# Fatty acid changes after SCD1 knockdown in gemcitabine-resistant human MiaPaCa2 cells

Gemcitabine-resistant MiaPaCa2 pancreatic cancer cells were produced by about twelve weeks of escalating exposure to the nucleoside analogue gemcitabine. Here they were transfected for three days with siRNA against stearoyl-CoA desaturase 1 (SCD1), the enzyme that converts saturated into monounsaturated fatty acids, and compared with resistant cells given a non-targeting siRNA. Total cellular fatty acids were measured after hydrolysis.

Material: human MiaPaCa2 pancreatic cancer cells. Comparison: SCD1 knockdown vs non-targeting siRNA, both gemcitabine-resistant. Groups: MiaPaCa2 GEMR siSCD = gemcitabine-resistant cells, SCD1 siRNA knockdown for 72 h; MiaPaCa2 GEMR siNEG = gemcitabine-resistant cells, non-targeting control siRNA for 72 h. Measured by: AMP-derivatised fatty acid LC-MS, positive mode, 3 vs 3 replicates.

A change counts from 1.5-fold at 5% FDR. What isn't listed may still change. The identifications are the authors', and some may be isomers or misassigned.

Of 24 compounds compared, 2 were higher and none lower in “MiaPaCa2 GEMR siSCD” than in “MiaPaCa2 GEMR siNEG”.

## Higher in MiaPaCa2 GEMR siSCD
18:0-AMP: 2.3x; 20:5-AMP: 2.1x.

Stearic acid (18:0), an SCD1 substrate, increases. Eicosapentaenoic acid (20:5) also rises, but it is a minor species in these cells.